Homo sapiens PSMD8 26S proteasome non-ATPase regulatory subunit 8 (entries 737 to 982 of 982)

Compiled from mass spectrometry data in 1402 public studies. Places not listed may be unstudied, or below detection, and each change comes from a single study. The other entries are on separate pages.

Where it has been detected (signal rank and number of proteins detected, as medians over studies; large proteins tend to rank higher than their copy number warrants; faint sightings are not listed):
- femoral artery; #1600 of 3600 (1 study)
- iris; #1400 of 2800 (1 study)
- right atrial appendage; #1700 of 3900 (1 study)
- tonsil; #1900 of 5000 (1 study)
- olfactory mucosa; #1600 of 3300 (1 study)
- CD34+ hematopoietic stem/progenitor cells; #2300 of 7000 (1 study)
- NLF cells; #1600 of 3600 (1 study)
- craniopharyngioma; #1600 of 3600 (1 study)
- right ventricle myocardium; #1400 of 2600 (1 study)
- muscle-tendon tissue; #1500 of 3000 (1 study)
- H292 cells; #1100 of 1700 (1 study)
- hippocampus; #1800 of 4100 (4 studies, 1300 to 2500)
- amnion; #1300 of 2100 (1 study)
- frontal cortex; #1700 of 3900 (4 studies, 1000 to 2500)
- iPSC-derived cortical neurons; #2100 of 5500 (2 studies, 1100 to 3000)
- brainstem; #1800 of 4000 (1 study)
- BxPC-3 cells; #1600 of 3300 (3 studies, 1100 to 1600)
- KM12L4a cells; #2100 of 5600 (1 study)
- soleus muscle; #1900 of 4700 (2 studies, 980 to 2900)
- urothelial cells (Homo sapiens with BK polyomavirus); #2400 of 7500 (1 study)
- glioblastoma stem cells; #1600 of 3400 (1 study)
- pancreatic cancer cell lines; #1700 of 3500 (1 study)
- urothelial cells; #2500 of 7500 (1 study)
- H1944 cells; #1500 of 2700 (1 study)
- temporal lobe; #1800 of 3800 (1 study)
- kidney cortex; #2000 of 4600 (2 studies, 1700 to 2200)
- NCI-H1568 cells; #2400 of 7200 (1 study)
- medulla oblongata; #1600 of 2900 (1 study)
- dorsolateral prefrontal cortex; #1500 of 2800 (1 study)
- UMRC-2 cells; #1400 of 2400 (1 study)
- mitral valve; #1600 of 3000 (1 study)
- H1688 cells; #1400 of 2200 (1 study)
- premotor cortex; #1800 of 3700 (1 study)
- OCI-Ly1 cells; #2600 of 7900 (1 study)
- RD cells (Homo sapiens with Enterovirus A71); #1500 of 2600 (1 study)
- D283 Med cells; #2900 of 9600 (1 study)
- infrarenal aorta; #1400 of 2300 (1 study)
- aortic valve; #1800 of 3800 (1 study)
- thrombus; #1400 of 2300 (1 study)
- honeycomb cyst airway; #1800 of 3500 (1 study)
- NUGC cells; #1500 of 2200 (1 study)
- left ventricle myocardium; #1600 of 2700 (2 studies, 1500 to 1800)
- epithelium overlying fibroblastic foci; #1600 of 2500 (1 study)
- renal proximal tubular epithelial cells; #2700 of 7500 (1 study)
- intracellular in epithelial cells (Pseudomonas aeruginosa with Homo sapiens); #2000 of 4200 (1 study)
- sonicate fluid; #1600 of 2700 (1 study)
- renal proximal tubular epithelial cells (Homo sapiens with BK polyomavirus); #2700 of 7500 (1 study)
- amniotic fluid cells; #1600 of 2700 (1 study)
- umbilical cord blood; #1500 of 2200 (1 study)
- carotid artery; #1500 of 2200 (1 study)
- PC-3 and PC-3M cells; #1600 of 2600 (1 study)
- MCF7-TR cells; #1800 of 3100 (1 study)
- SK-N-SH cells (Homo sapiens with Severe acute respiratory syndrome coronavirus 2); #2200 of 4600 (1 study)
- monocyte-derived dendritic cells; #1500 of 2100 (1 study)
- small airway; #1600 of 2600 (1 study)
- HK-2 cells (Homo sapiens with Severe acute respiratory syndrome coronavirus 2); #2100 of 4300 (1 study)
- 3D bone model; #1900 of 3300 (1 study)
- KMS-34 cells; #2200 of 4700 (1 study)
- oral squamous cell carcinoma; #2200 of 4600 (1 study)
- HFF cells infected with parasites (Toxoplasma gondii with Homo sapiens); #2100 of 4000 (1 study)
- frontal lobe; #1800 of 3000 (1 study)
- cultured breast cell line; #2800 of 6900 (1 study)
- NBL-S cells; #2100 of 3900 (1 study)
- pleura; #2500 of 5500 (1 study)
- SW480 and SW620 cells; #2100 of 3700 (1 study)
- tumor; #2700 of 6200 (1 study)
- intermediate monocytes; #2300 of 4100 (1 study)
- MDA-MB-231-LM2 cells; #2700 of 5600 (1 study)
- SK-BR-3 cells; #2700 of 5600 (3 studies, 1500 to 2800)
- proximal tubular epithelial cells; #2900 of 6400 (1 study)
- middle temporal gyrus; #2100 of 3200 (1 study)
- sensorimotor cortex; #2100 of 3200 (1 study)
- 451Lu cells; #2300 of 4000 (1 study)
- NCI-H929 cells; #3500 of 8500 (1 study)
- RC-K8 cells; #3500 of 7800 (1 study)
- JJN-3 cells; #3700 of 8400 (1 study)
- kidney tubulointerstitium; #4400 of 6800 (1 study)
- mammary xenograft tumor (Homo sapiens with Mus musculus); #5100 of 8100 (1 study)
- metastatic pancreatic ductal adenocarcinoma tumor; #4800 of 7000 (1 study)

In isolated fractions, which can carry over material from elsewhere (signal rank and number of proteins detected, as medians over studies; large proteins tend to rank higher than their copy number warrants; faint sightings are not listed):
- RL95-2 cells, extracellular vesicles; #26 of 1400 (1 study)
- brain microvascular endothelial cells, extracellular vesicles; #190 of 2900 (1 study)
- P493-6 cells, membranes; #220 of 2700 (1 study)
- H1299 cells, nuclear inclusions; #280 of 3300 (1 study)
- BLaER1 cells, chromatin; #370 of 4800 (1 study)
- RT4 cells, amyloid fraction; #190 of 1300 (1 study)
- SHEP21N cells, membranes; #330 of 3200 (1 study)
- HT-1197 cells, amyloid fraction; #230 of 1500 (1 study)
- IMR-90 cells, soluble fraction; #520 of 7100 (1 study)
- KE-37 cells, centrosomes; #350 of 3000 (1 study)
- HEK293T cells, microsomes; #520 of 6400 (1 study)
- fetal cortex cerebroids, insoluble extracellular matrix fraction; #340 of 2500 (1 study)
- HEK293F cells, cytoplasm; #540 of 5700 (1 study)
- engineered vascular tissue, soluble extract; #680 of 8100 (1 study)
- breast fibroblasts, extracellular vesicles; #260 of 1100 (1 study)
- foreskin fibroblasts, nucleus; #550 of 4500 (1 study)
- MT-2 cells, culture medium (Homo sapiens with human T-lymphotropic virus 1); #240 of 830 (1 study)
- IMR-90 cells, insoluble fraction; #730 of 7300 (1 study)
- K562 cells, NP-40-soluble fraction; #630 of 5400 (1 study)
- endothelial cells, extracellular vesicles; #290 of 1100 (1 study)
- HEK293 cells, cytosol; #410 of 2200 (2 studies, 170 to 650)
- HEK293F cells, cytosol; #480 of 2900 (1 study)
- SH-SY5Y cells, extracellular neuromelanin-like granules; #390 of 1900 (1 study)
- MIA PaCa-2 cells, membranes; #460 of 2300 (1 study)
- red blood cells, membranes; #320 of 1100 (1 study)
- Jurkat cells, extracellular vesicles; #650 of 4100 (2 studies, 440 to 850)
- PC-3 cells, extracellular vesicles; #620 of 3600 (1 study)
- BEAS-2B cells, cytoplasm; #640 of 3800 (1 study)
- engineered vascular tissue, ECM-enriched extract (guanidine); #950 of 7800 (1 study)
- HIPEC cells, extracellular vesicles (Homo sapiens with Human betaherpesvirus 5); #510 of 2300 (1 study)
- HEK293T cells, REEP5-positive ER membrane vesicles; #670 of 3700 (1 study)
- fetal cortex cerebroids, soluble ECM fraction; #600 of 2800 (1 study)
- retina, RIPA buffer extract; #780 of 4600 (1 study)
- ASC52telo cells, extracellular vesicles; #700 of 3700 (1 study)
- SU-DHL-5 cells, chromatin; #670 of 3400 (1 study)
- MDA-MB-231 cells, cytosol; #760 of 4200 (1 study)
- foreskin fibroblasts, cytoplasm; #910 of 5900 (1 study)
- LNCaP cells, extracellular vesicles; #740 of 3800 (1 study)
- breast adipose tissue, extracellular vesicles; #570 of 2300 (1 study)
- vascular smooth muscle cells, extracellular vesicles; #750 of 3900 (1 study)
- HCT116 cells, cytoplasm; #680 of 3000 (2 studies, 600 to 770)
- virions (Human betaherpesvirus 5 with Homo sapiens); #620 of 2300 (2 studies, 500 to 750)
- C-33 A cells, cytoplasm; #630 of 2300 (1 study)
- THP-1 cells, culture medium; #580 of 2000 (1 study)
- AC16 cells, extracellular vesicles; #600 of 2000 (1 study)
- iPSC-derived cardiac fibroblast matrix, decellularized extracellular matrix; #1000 of 5700 (1 study)
- virions (Zaire ebolavirus with Homo sapiens); #780 of 3300 (1 study)
- apoptotic bodies, extracellular vesicles; #670 of 2200 (1 study)
- HUVEC, culture medium; #790 of 3100 (1 study)
- kidney organoids, cellular fraction; #930 of 4100 (1 study)
- MDA-MB-231 cells, membranes; #970 of 4300 (1 study)
- HEK293 cells, soluble fraction; #970 of 4300 (1 study)
- 16HBE14o- cells, microvesicles; #920 of 3800 (1 study)
- HCT116 cells, nucleus; #830 of 2900 (2 studies, 630 to 1000)
- NCI-H358 cells in decellularized lung scaffold, extracellular matrix extract (Homo sapiens with Rattus norvegicus); #860 of 3000 (1 study)
- U2OS cells, nucleus; #880 of 3100 (1 study)
- MDA-MB-231 cells, nucleus; #1100 of 4600 (1 study)
- SW480 cells, culture medium; #1100 of 5100 (1 study)
- umbilical vein endothelial cells, mitochondria; #860 of 2900 (1 study)
- HEK293F cells, nucleus; #1200 of 5100 (1 study)
- liver, microsomes; #1000 of 3800 (1 study)
- neuroblastoma xenograft, plasma membrane; #1100 of 4400 (1 study)
- fibroblasts, cytosol (Homo sapiens with Murine respirovirus); #1300 of 5900 (1 study)
- AMO-1 cells, cell surface; #980 of 3300 (2 studies, 960 to 1000)
- fibroblasts, cytosol; #1300 of 6100 (1 study)
- kidney organoids, extracellular matrix; #1000 of 3500 (1 study)
- A549 cells, late endosomes (Homo sapiens with Influenza A virus); #1500 of 7200 (1 study)
- U2OS cells, mitochondria-enriched membranes; #1200 of 3900 (1 study)
- A549 cells, early endosomes (Homo sapiens with Influenza A virus); #1800 of 7400 (1 study)
- cerebral cortex, synaptoneurosomes; #1600 of 5400 (1 study)
- LS1034 cells, culture medium; #1600 of 5700 (1 study)
- spinal cord, synaptoneurosomes; #1600 of 5500 (1 study)
- Huh7 cells, cytoplasm; #1700 of 5700 (1 study)
- naive pluripotent stem cells, chromatin; #1700 of 5600 (1 study)

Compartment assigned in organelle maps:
- proteasome; U2OS cells, Flp-In 293 cells, HEK293 cells, iPSC-CMs, CFBE41o- cells, A549 cells

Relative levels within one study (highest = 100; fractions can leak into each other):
- Panc 10.05 cells 100, HPAC cells 80, PANC-1 cells 77, SW1990 cells 70, down to MIA PaCa-2 cells 48
- GIN31 cells 100, GIN8 cells 65, astrocytes 45, GIN28 cells 38
- PANC-1 and stellate cell co-culture 100, PANC-1 cells 96, pancreatic stellate cells 46
- fractions of neural stem cells: cytosol 100, whole 91, nucleus 49
- fractions of HEK293T cells: microsomes 100, whole 60, SEC61b-positive ER membrane vesicles 56
- fractions of MDA-MB-231 cells: large extracellular vesicles 100, blebbisomes 93, motile vesicles 66, small extracellular vesicles 28

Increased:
- PeS-9 (4 µM, 48 h) vs DMSO vehicle — human 22Rv1 prostate cancer cells — 1.8x (n=3)
- EBV infection (4 days) vs uninfected — primary B cells isolated from human peripheral blood and cultured — 1.3x (n=3)
- EBV infection (7 days) vs uninfected — primary B cells isolated from human peripheral blood and cultured — 1.3x (n=3)
- EBV infection (14 days) vs uninfected — primary B cells isolated from human peripheral blood and cultured — 1.3x (n=3)
- EBV infection (28 days) vs uninfected — primary B cells isolated from human peripheral blood and cultured — 1.3x (n=3)
- RS-35d (20 µM, 24 h) vs DMSO vehicle — human BxPC-3 pancreatic ductal adenocarcinoma cells — 1.6x (n=3)
- SARS-CoV-2 infection (24 h) vs mock — human Calu-3 cells — 1.6x (n=3)
- day 70 vs day 0 of differentiation — human cerebral organoids derived from stem cells — 1.4x (n=4)
- day 120 vs day 0 of differentiation — human cerebral organoids derived from stem cells — 1.6x (n=4)
- colon tumour vs non-tumour mucosa — extracellular vesicles isolated from the interstitium of human colon tissue — 1.9x (n=10)
- cortical organoids (IDMA medium) vs undifferentiated iPSCs — 10-week cortical organoids differentiated from human induced pluripotent stem cells vs human induced pluripotent stem cells (UCLiOO017-A-1 line) — 1.5x (n=3)
- cortical organoids (BrainPhys medium) vs undifferentiated iPSCs — 10-week cortical organoids differentiated from human induced pluripotent stem cells vs human induced pluripotent stem cells (UCLiOO017-A-1 line) — 1.6x (n=3)
- heat shock vs control — crude chromatin fraction of human HEK293 cells — 4.8x (n=3)
- heat shock followed by recovery vs control — crude chromatin fraction of human HEK293 cells — 4x (n=3)
- MG132 vs untreated, in wild type — mitochondria isolated from human HEK293 cells — 2.8x (n=3)
- cysteine-free medium vs complete medium (24 h) — human HEK293T cells — 1.6x (n=4)
- MG132 vs DMSO in cysteine-free medium — human HEK293T cells — 3.2x (n=4)
- MLN4924 vs DMSO in cysteine-free medium — human HEK293T cells — 1.8x (n=4)
- day 7 vs day 0 of differentiation — human imBMEP-A immortalized bone marrow erythroid progenitor cells — 1.6x (n=8)
- Inflachromene (5 days) vs untreated — proliferative early-passage human IMR90 lung fibroblasts — 1.6x (n=3)
- aneurysm tissue without thrombus vs control aorta — infrarenal abdominal aorta tissue from human adults — 1.6x (n=5)
- ATP6V1E1 knockdown vs non-targeting control — lysosomes isolated by Lyso-IP from human K562 CRISPRi cells (total lysosomal extract) — 1.4x (n=3)
- 7 days after wounding vs 1 day after wounding — full-thickness skin biopsies from leg wounds of healthy older adults — 1.3x (n=14)
- leiomyosarcoma vs undifferentiated pleomorphic sarcoma — formalin-fixed paraffin-embedded soft tissue sarcoma tumours from patients — 1.7x (n=10)

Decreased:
- STM METTL3 inhibitor vs DMSO — secreted proteins in conditioned medium of cultured human cells — 1.3x (n=4)
- day 12 of HC3X differentiation vs day 0 undifferentiated — human induced pluripotent stem cells undergoing hepatogenic differentiation — 1.9x (n=4)
- day 20 of HC3X differentiation vs day 0 undifferentiated — human induced pluripotent stem cells undergoing hepatogenic differentiation — 1.7x (n=4)
- day 6 vs day 0 of neuronal differentiation — H9 human embryonic stem cells differentiating into induced neurons by NGN2 induction — 1.3x (n=2)
- day 60 vs day 5 of maturation, cTnC D65A mutant — human iPSC-derived cardiomyocytes — 2.6x (n=3)
- day 7 of neuronal differentiation vs undifferentiated iPSCs — human KOLF2.1J iPSCs differentiated into neurons in culture — 2.1x (n=5)
- day 28 of neuronal differentiation vs undifferentiated iPSCs — human KOLF2.1J iPSCs differentiated into neurons in culture — 1.5x (n=5)
- day 7 of differentiation vs day 0 iPSCs — human Ff-I01 iPSCs differentiated into hepatocyte-like cells in 2D culture — 1.4x (n=3)
- day 9 of differentiation vs day 0 iPSCs — human Ff-I01 iPSCs differentiated into hepatocyte-like cells in 2D culture — 1.5x (n=3)
- day 11 of differentiation vs day 0 iPSCs — human Ff-I01 iPSCs differentiated into hepatocyte-like cells in 2D culture — 1.7x (n=3)
- day 13 of differentiation vs day 0 iPSCs — human Ff-I01 iPSCs differentiated into hepatocyte-like cells in 2D culture — 1.9x (n=3); this study has 2 more such comparisons
- Sertoli cell only syndrome vs obstructive azoospermia with normal spermatogenesis — formalin-fixed paraffin-embedded testis biopsies from men with azoospermia — 3.8x (n=9)
- TNF plus cycloheximide (24 h) vs before treatment — culture supernatant of human THP-1 cells — 2.1x (n=4)

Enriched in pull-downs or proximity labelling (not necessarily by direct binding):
- FLAG-RSK3 pull-down vs empty FLAG vector pull-down — anti-FLAG pull-downs from human 293GP cells — quantified only in FLAG-RSK3 (n=3)
- ppsHA pull-down vs biotin alone — pull-downs with NeutrAvidin beads from lysates of human bone marrow stromal cells — quantified only in ppsHA (n=5)
- Sid bait pull-down vs resin without bait, untreated cells — Sid-bait resin pull-downs from human cultured cells — quantified only in untreated, Sid (n=3)
- Sid bait pull-down vs resin without bait, monensin-treated cells — Sid-bait resin pull-downs from human cultured cells — quantified only in monensin, Sid (n=3)
- Ub-ADPr probe pull-down vs Ub75 control probe, without H2O2 — streptavidin pull-downs of biotinylated ubiquitin probes from human cell lysate — quantified only in Ub-ADPr no H2O2 (n=3)
- TXNDC15-GFP pull-down vs control IP — GFP pull-downs from human cultured epithelial cells — quantified only in TXNDC15-GFP IP (n=2)
- RBM42-APEX2 pull-down vs parental control without APEX2, untreated — streptavidin pull-downs of biotinylated nuclear proteins from human HCT116 cells — 2.8x (n=3)
- RBM42-APEX2 pull-down vs parental control without APEX2, both etoposide-treated — streptavidin pull-downs of biotinylated nuclear proteins from human HCT116 cells — 3x (n=3)
- PSMB4-tagged pull-down vs untagged wild-type control, not crosslinked — streptavidin pull-downs from human HCT116 cells — 140x (n=3)
- RPN11-tag pull-down vs untagged wild-type control, both crosslinked — streptavidin pull-downs from human HCT116 cells — 260x (n=2)
- RPN11-biotin pull-down vs untagged wild-type control, not crosslinked — streptavidin pull-downs from human HCT116 cells — 920x (n=2)
- RPN1-biotin pull-down vs untagged wild-type control, not cross-linked — streptavidin pull-downs from human HCT116 cells — 1700x (n=2)
- biotin-tagged PSMB4 pull-down vs untagged wild-type control, both crosslinked — streptavidin pull-downs from in situ SDA-photo-crosslinked human HCT116 cells — 76x (n=3)
- EdU-biotin nascent DNA pull-down vs no biotin-azide control — nascent DNA iPOND pull-downs from human HCT116 cells — quantified only in untreated (n=3)
- BirA*-FLAG-HDLBP induced (doxycycline) vs uninduced, both with biotin — streptavidin pull-downs of biotinylated proteins from human HEK293 Flp-In T-REx cells carrying BirA*-FLAG-HDLBP — quantified only in HDLBP BioID (n=2)
- PSMA4-miniTurbo pull-down vs miniTurbo-only control pull-down, both untreated — streptavidin pull-downs of biotinylated proteins from human HEK293 (Flp-In T-REx) cells expressing PSMA4-miniTurbo vs streptavidin pull-downs of biotinylated proteins from human HEK293 (Flp-In T-REx) cells expressing miniTurbo alone — 4.7x (n=4)
- alkyne probe ABP816 pull-down vs DMSO — streptavidin pull-downs of probe-labelled HEK293 cell lysate — quantified only in Probe ABP816 (n=3)
- alkyne probe ABP865 pull-down vs DMSO — streptavidin pull-downs of probe-labelled HEK293 cell lysate — quantified only in Probe ABP865 (n=3)
- hydroxylamine-treated (S-palmitoylated protein enrichment) vs no hydroxylamine control — acyl-biotin exchange streptavidin pull-downs from human HEK293 cells — quantified only in hydroxylamine (n=4)
- anti-CCT3 IP vs mock IgG IP, cytoplasmic fraction — pull-downs from the cytoplasmic fraction of DSP-crosslinked human HEK293-F cells — quantified only in cytoplasm CCT3 (n=4)
- anti-CCT3 IP vs mock IgG IP, nuclear fraction — pull-downs from the nuclear fraction of DSP-crosslinked human HEK293-F cells — quantified only in nucleus CCT3 (n=4)
- mature ISG15 bait vs eDHFR bait, both with interferon-α for 24 h — anti-FLAG Virotrap particle pull-downs from human HEK293T cells — 3.2x (n=4)
- non-conjugatable ISG15 bait vs eDHFR bait, both with interferon-α for 24 h — anti-FLAG Virotrap particle pull-downs from human HEK293T cells — 3.7x (n=4)
- ISG15 precursor bait vs eDHFR bait, both with interferon-α for 24 h — anti-FLAG Virotrap particle pull-downs from human HEK293T cells — 2.8x (n=4)
- ubiquitin pull-down vs empty beads — Strep-Tactin pull-downs from human HEK293T cell lysate — 9.7x (n=3)
- Strep-tagged ubiquitin pull-down vs empty beads — Strep-Tactin pull-downs from human HEK293T whole cell extract — 34x (n=3)
- ZFAND1 full-length pull-down vs eDHFR control — Virotrap particle anti-FLAG pull-downs from human HEK293T cells — quantified only in ZFAND1 full-length (n=3)
- ZFAND1 N-terminal proteoform pull-down vs eDHFR control — Virotrap particle anti-FLAG pull-downs from human HEK293T cells — quantified only in ZFAND1 proteoform (n=3)
- GFP-WDR34 full-length pull-down vs GFP alone — anti-GFP pull-downs from human hTERT-RPE1 WDR34-knockout cells stably expressing GFP-tagged proteins — 2.1x (n=2)
- ubiquitin bait vs empty beads — affinity enrichments from human SH-SY5Y cell extracts — 28x (n=3)

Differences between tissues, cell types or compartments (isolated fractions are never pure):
- nucleus vs cytosol, resting cells — Homo sapiens CD4+ T cells — 3.4x lower (n=3)
- membrane/organelle fraction vs cytosol, resting cells — Homo sapiens CD4+ T cells — 2.1x lower (n=3)
- isolated cerebral vessels vs bulk cortical tissue — cortical brain tissue of healthy adult humans — 2x higher (n=4)
- nucleus vs cytoplasm in mock-infected cells — Homo sapiens cultured cells — 5.3x lower (n=4)
- supermeres vs extracellular vesicle pellet, 2D culture — conditioned medium of human DiFi colorectal cancer cells — 9.4x lower (n=3)
- nuclear vs cytoplasmic fraction, mock-infected — Homo sapiens foreskin fibroblasts — 2.3x higher (n=3)
- nuclear fraction vs cytoplasmic fraction — Homo sapiens HEK293F cells — 2.1x lower (n=4)
- microsomes vs cell lysate — human HEK293T cells expressing cleavable epitope-tagged REEP5 — 1.5x higher (n=3)
- microsomes vs cell lysate — human HEK293T cells expressing cleavable epitope-tagged SEC61b — 1.5x higher (n=3)
- HepG2 cells vs PH5CH hepatocytes — Homo sapiens — 1.5x higher (n=3)
- hiPS cells vs HEK293 cells, both carrying inducible KRAB-dCas9 — Homo sapiens — 1.6x higher (n=3)
- MoVes vs small EVs — extracellular vesicles from human MDA-MB-231 breast cancer cells — 2.3x higher (n=3)
- nucleus vs whole cell input — human neural stem cells — 1.8x lower (n=4)
- nucleus vs cytosol — human neural stem cells — 2x lower (n=4)
- small extracellular vesicles vs cell lysate — human SW480 colorectal cancer cells — 2.4x lower (n=3)
- large extracellular vesicles vs cell lysate — human SW480 colorectal cancer cells — 2.3x lower (n=3)
- large extracellular vesicles vs cell lysate — human SW620 colorectal cancer cells — 3.1x lower (n=3)

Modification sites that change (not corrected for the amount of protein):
- K111 ubiquitination (GlyGly-lysine) (P48556): TRAF7 knockdown vs GFP shRNA control — human meningeal cells derived from primary cells, cultured in vitro — 2.5x higher (n=3)
- T295 phosphorylation (P48556): 10% serum (10 min) vs untreated — human cardiac myocytes (HCM) in culture — 2x lower (n=4)